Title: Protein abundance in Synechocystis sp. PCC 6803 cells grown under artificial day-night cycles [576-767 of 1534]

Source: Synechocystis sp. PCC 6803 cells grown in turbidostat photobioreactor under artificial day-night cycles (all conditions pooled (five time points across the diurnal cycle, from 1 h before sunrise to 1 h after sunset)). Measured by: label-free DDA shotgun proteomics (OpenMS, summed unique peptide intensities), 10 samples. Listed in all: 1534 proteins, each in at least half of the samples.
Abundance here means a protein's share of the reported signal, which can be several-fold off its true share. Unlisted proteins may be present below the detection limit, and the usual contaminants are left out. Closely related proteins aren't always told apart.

576. ddpX – D-alanyl-D-alanine dipeptidase [P74268]: 190 ppm
577. rbcR – Probable RuBisCO transcriptional regulator [P73123]: 190 ppm
578. sll0712: 180 ppm
579. slr0626 – Slr0626 protein: 180 ppm
580. ccmK1 – Carboxysome shell protein CcmK1 [P72760]: 180 ppm
581. sll0759 – ABC transporter: 180 ppm
582. slr0876 – Slr0876 protein: 180 ppm
583. sll0915: 180 ppm
584. sll1892 – Sll1892 protein: 180 ppm
585. nadE – Glutamine-dependent NAD(+) synthetase [P74292]: 180 ppm
586. rpe – Ribulose-phosphate 3-epimerase [P74061]: 180 ppm
587. murQ – N-acetylmuramic acid 6-phosphate etherase [P73585]: 180 ppm
588. sll1709: 180 ppm
589. sll0830 – Elongation factor G-like protein [Q55421]: 180 ppm
590. slr2089: 180 ppm
591. sll0936 – Uncharacterized protein sll0936 [P72861]: 180 ppm
592. slr1975 – Renin-binding protein: 180 ppm
593. sll1783 – Uncharacterized protein sll1783 [P73602]: 180 ppm
594. slr0731 – Slr0731 protein: 180 ppm
595. slr1740 – Extracellular solute-binding protein: 180 ppm
596. slr1900 – Slr1900 protein: 180 ppm
597. slr1857: 170 ppm
598. sll1284 – Serine esterase: 170 ppm
599. rplU – Large ribosomal subunit protein bL21 [P74266]: 170 ppm
600. trpC – Indole-3-glycerol phosphate synthase [Q55508]: 170 ppm
601. slr1259 – Slr1259 protein: 170 ppm
602. sll1258 – Sll1258 protein: 170 ppm
603. sll1384 – Sll1384 protein: 170 ppm
604. slr0912 – Slr0912 protein: 170 ppm
605. sll8049 – Type I site-specific deoxyribonuclease chain R: 170 ppm
606. polA – DNA polymerase I [Q55971]: 170 ppm
607. slr0075 – Probable ATP-dependent transporter slr0075 [Q55791]: 170 ppm
608. glgA2 – Probable glycogen synthase 2 [P72623]: 170 ppm
609. proA1 – Gamma-glutamyl phosphate reductase 1 [P54902]: 170 ppm
610. slr0110 – Slr0110 protein: 170 ppm
611. ssl2781 – Ssl2781 protein: 170 ppm
612. phaC – Poly(3-hydroxyalkanoate) polymerase subunit PhaC [P73390]: 170 ppm
613. sll1757 – Sll1757 protein: 160 ppm
614. sll0887 – Sll0887 protein: 160 ppm
615. sll0163 – Uncharacterized WD repeat-containing protein sll0163 [Q55563]: 160 ppm
616. dapB – 4-hydroxy-tetrahydrodipicolinate reductase [P72642]: 160 ppm
617. slr1097 – Slr1097 protein: 160 ppm
618. nusB – Transcription antitermination protein NusB [P74395]: 160 ppm
619. sll1390 – Sll1390 protein: 160 ppm
620. lpxD – UDP-3-O-acylglucosamine N-acyltransferase [Q55612]: 160 ppm
621. slr1205 – Ferredoxin component: 160 ppm
622. cynS – Cyanate hydratase [Q55367]: 160 ppm
623. slr1044: 160 ppm
624. sll1538: 160 ppm
625. slr0111 – Slr0111 protein: 160 ppm
626. slr0739: 160 ppm
627. slr0431 – Slr0431 protein: 160 ppm
628. slr1066 – Slr1066 protein: 160 ppm
629. efp – Elongation factor P [Q55119]: 160 ppm
630. sll1305 – Sll1305 protein: 160 ppm
631. gcvT – Aminomethyltransferase [P54261]: 160 ppm
632. slr1908 – Slr1908 protein: 150 ppm
633. slr1616 – Slr1616 protein: 150 ppm
634. slr1353 – Uncharacterized protein slr1353 [P42350]: 150 ppm
635. slr0848 – Slr0848 protein: 150 ppm
636. psaB – Photosystem I P700 chlorophyll a apoprotein A2 [P29255]: 150 ppm
637. sll1273 – Sll1273 protein: 150 ppm
638. slr1794 – Slr1794 protein: 150 ppm
639. slr1239: 150 ppm
640. slr1076 – Slr1076 protein: 150 ppm
641. folE – GTP cyclohydrolase 1 [Q55759]: 150 ppm
642. sll1981: 150 ppm
643. sll0086 – Putative arsenical pump-driving ATPase [Q55794]: 150 ppm
644. sll1594: 150 ppm
645. slr1753 – Slr1753 protein: 150 ppm
646. mtnA – Methylthioribose-1-phosphate isomerase [P74497]: 150 ppm
647. slr1909 – NarL subfamily: 150 ppm
648. sll0443 – Sll0443 protein: 150 ppm
649. lpxC – UDP-3-O-acyl-N-acetylglucosamine deacetylase [P72988]: 150 ppm
650. sigA – RNA polymerase sigma factor SigA [P74565]: 150 ppm
651. sll1289 – Sll1289 protein: 150 ppm
652. sll0335 – Uncharacterized protein sll0335 [Q55587]: 150 ppm
653. ftsH1 – ATP-dependent zinc metalloprotease FtsH 1 [P73179]: 150 ppm
654. ssr2061 – Probable glutaredoxin ssr2061 [P73492]: 150 ppm
655. slr0380 – Slr0380 protein: 150 ppm
656. slr1796 – Thylakoid membrane protein slr1796 [P72804]: 150 ppm
657. slr1940 – Slr1940 protein: 150 ppm
658. ribBA – Riboflavin biosynthesis protein RibBA [P74104]: 150 ppm
659. cpcF – Phycocyanin alpha phycocyanobilin lyase CpcF [P72652]: 150 ppm
660. plsX – Phosphate acyltransferase [P73950]: 150 ppm
661. slr2123 – D-isomer specific 2-hydroxyacid dehydrogenase family: 140 ppm
662. slr1958 – Slr1958 protein: 140 ppm
663. sll0921 – NarL subfamily: 140 ppm
664. pheS – Phenylalanine--tRNA ligase alpha subunit [Q55187]: 140 ppm
665. ftrC – Ferredoxin-thioredoxin reductase, catalytic chain [Q55389]: 140 ppm
666. slr1505 – Slr1505 protein: 140 ppm
667. clpP1 – ATP-dependent Clp protease proteolytic subunit 1 [P54416]: 140 ppm
668. sll0272 – Sll0272 protein: 140 ppm
669. slr1258 – Slr1258 protein: 140 ppm
670. ntcA – Global nitrogen regulator [P33779]: 140 ppm
671. slr0695 – Slr0695 protein: 140 ppm
672. btpA – Photosystem I biogenesis protein BtpA [P72966]: 140 ppm
673. kaiC1 – Circadian clock oscillator protein KaiC 1 [P74646]: 140 ppm
674. sll1143: 140 ppm
675. sll1949 – Sll1949 protein: 140 ppm
676. rbfA – Ribosome-binding factor A [Q55625]: 140 ppm
677. sll0208 – Aldehyde decarbonylase [Q55688]: 140 ppm
678. sll0043 – histidine kinase: 140 ppm
679. ppsA – Phosphoenolpyruvate synthase [Q55905]: 140 ppm
680. sll0209 – Long-chain acyl-[acyl-carrier-protein] reductase [Q55687]: 140 ppm
681. ligA – DNA ligase [P72588]: 140 ppm
682. ndk – Nucleoside diphosphate kinase [P74494]: 140 ppm
683. nnr – Bifunctional NAD(P)H-hydrate repair enzyme Nnr [P74217]: 140 ppm
684. slr1615: 140 ppm
685. slr0201: 140 ppm
686. sll1628 – Sll1628 protein: 130 ppm
687. slr1263 – Slr1263 protein: 130 ppm
688. slr1416: 130 ppm
689. slr0257: 130 ppm
690. rplW – Large ribosomal subunit protein uL23 [P73318]: 130 ppm
691. sll1625: 130 ppm
692. hisS – Histidine--tRNA ligase [Q55653]: 130 ppm
693. purM – Phosphoribosylformylglycinamidine cyclo-ligase [Q55422]: 130 ppm
694. purK – N5-carboxyaminoimidazole ribonucleotide synthase [P74724]: 130 ppm
695. gabD – Probable succinate-semialdehyde dehydrogenase [NADP(+)] [Q55585]: 130 ppm
696. spkB – Serine/threonine-protein kinase B [P74297]: 130 ppm
697. sll0038 – PatA subfamily: 130 ppm
698. ftsY – Signal recognition particle receptor FtsY [P73930]: 130 ppm
699. slr0575 – Thylakoid membrane protein slr0575 [Q55403]: 130 ppm
700. sll5128 – Uncharacterized protein: 130 ppm
701. sll0036 – Uncharacterized protein sll0036 [Q55452]: 130 ppm
702. slr1800 – Slr1800 protein: 130 ppm
703. ssl1972 – UPF0367 protein ssl1972 [P72925]: 130 ppm
704. sll7090 – Uncharacterized protein: 130 ppm
705. dapA – 4-hydroxy-tetrahydrodipicolinate synthase [Q55513]: 130 ppm
706. slr6042 – Slr6042 protein: 130 ppm
707. slr0869 – Slr0869 protein: 120 ppm
708. sll0136: 120 ppm
709. slr0376 – Slr0376 protein: 120 ppm
710. parC – DNA topoisomerase 4 subunit A [P73077]: 120 ppm
711. slr0502: 120 ppm
712. gdhA – NADP-specific glutamate dehydrogenase [P54386]: 120 ppm
713. slr1305 – Regulatory components of sensory transduction system: 120 ppm
714. slr0163: 120 ppm
715. slr1573 – Purine nucleoside phosphorylase slr1573 [P74606]: 120 ppm
716. slr0315 – Slr0315 protein: 120 ppm
717. ssl2814: 120 ppm
718. sll0553 – Sll0553 protein: 120 ppm
719. ycf4 – Photosystem I assembly protein Ycf4 [P72705]: 120 ppm
720. slr1272 – Slr1272 protein: 120 ppm
721. sll1188 – Sll1188 protein: 120 ppm
722. slr1240 – Slr1240 protein: 120 ppm
723. prfC – Peptide chain release factor 3 [P73473]: 120 ppm
724. slr1385 – Slr1385 protein: 120 ppm
725. speB1 – N(1)-aminopropylagmatine ureohydrolase [P72703]: 120 ppm
726. slr2004 – Slr2004 protein: 120 ppm
727. ssl0832 – Ssl0832 protein: 120 ppm
728. ndhM – NAD(P)H-quinone oxidoreductase subunit M [P74338]: 120 ppm
729. ssr3122 – Uncharacterized protein ssr3122 [P73055]: 120 ppm
730. slr0333 – Slr0333 protein: 120 ppm
731. sll0103 – Uncharacterized protein sll0103 [Q55874]: 120 ppm
732. slr0962 – Slr0962 protein: 120 ppm
733. sll1089 – Sll1089 protein: 120 ppm
734. gloA – Probable lactoylglutathione lyase [Q55595]: 120 ppm
735. sml0011: 120 ppm
736. sll5059 – histidine kinase: 120 ppm
737. slr1067: 120 ppm
738. proA2 – Gamma-glutamyl phosphate reductase 2 [Q55167]: 120 ppm
739. murF – UDP-N-acetylmuramoyl-tripeptide--D-alanyl-D-alanine ligase [P45450]: 110 ppm
740. adk2 – Adenylate kinase 2 [P72641]: 110 ppm
741. sll2002 – Sll2002 protein: 110 ppm
742. sll0804 – Sll0804 protein: 110 ppm
743. cpcL – Photosystem I-associated linker protein CpcL [P74625]: 110 ppm
744. hhoA – Putative serine protease HhoA [P72780]: 110 ppm
745. uvrB – UvrABC system protein B [Q55170]: 110 ppm
746. slr1772 – Slr1772 protein: 110 ppm
747. sll0895: 110 ppm
748. slr0650 – Slr0650 protein: 110 ppm
749. slr1926 – Slr1926 protein: 110 ppm
750. sll1304 – Probable ketose 3-epimerase [P73599]: 110 ppm
751. proC – Pyrroline-5-carboxylate reductase [P74572]: 110 ppm
752. rpaA – DNA-binding dual master transcriptional regulator RpaA [Q55890]: 110 ppm
753. acpP – Acyl carrier protein [P20804]: 110 ppm
754. ssl0461 – Uncharacterized protein ssl0461 [P73882]: 110 ppm
755. sll0487 – Sll0487 protein: 110 ppm
756. slr0242: 110 ppm
757. sll1224: 110 ppm
758. msrA1 – Peptide methionine sulfoxide reductase MsrA 1 [P72622]: 110 ppm
759. slr0001 – Slr0001 protein: 110 ppm
760. slr0076 – Iron-sulfur cluster assembly SufBD family protein slr0076 [Q55792]: 110 ppm
761. purF – Amidophosphoribosyltransferase [Q55621]: 110 ppm
762. slr1735 – ABC transporter: 110 ppm
763. slr0209 – Slr0209 protein: 110 ppm
764. slr6095 – site-specific DNA-methyltransferase (adenine-specific): 110 ppm
765. slr1535 – Slr1535 protein: 110 ppm
766. atpC – ATP synthase epsilon chain [P26533]: 110 ppm
767. clpP3 – Probable ATP-dependent Clp protease proteolytic subunit 3 [P74467]: 110 ppm